**Metallo-beta-lactamase domain-containing protein (PA0057), Pseudomonas aeruginosa [Q9I775]**

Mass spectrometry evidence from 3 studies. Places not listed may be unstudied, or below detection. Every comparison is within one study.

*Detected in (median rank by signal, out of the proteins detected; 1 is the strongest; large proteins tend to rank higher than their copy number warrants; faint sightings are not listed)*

- cultured cells [rank 2200 of 3800 (3 studies, 1100 to 2600)]

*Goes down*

- Pseudomonas aeruginosa cultured in LB medium to early stationary phase; oxaborole-resistant mutant 5 vs wild type: 3.1-fold (n=4)
- Pseudomonas aeruginosa cultured in LB medium to early stationary phase; oxaborole-resistant mutant 7 vs wild type: 2.7-fold (n=4)
- Pseudomonas aeruginosa cultured in LB medium to early stationary phase; oxaborole-resistant mutant 10 vs wild type: 3.6-fold (n=4)
- Pseudomonas aeruginosa cultured in LB medium to early stationary phase; oxaborole-resistant mutant 11 vs wild type: 3.9-fold (n=4)